# BV898_13423 – Gamma-glutamyltranspeptidase 1, Hypsibius exemplaris

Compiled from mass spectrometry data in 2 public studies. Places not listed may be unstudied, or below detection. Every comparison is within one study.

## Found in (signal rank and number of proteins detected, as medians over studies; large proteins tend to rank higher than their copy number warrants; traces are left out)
- whole organism | no. 770 of 2700 (1 study)
- whole body | no. 1200 of 2000 (1 study)

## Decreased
- whole adult Hypsibius exemplaris tardigrades; 500 Gy gamma irradiation with 18 h recovery vs untreated: 2.3x (n=3)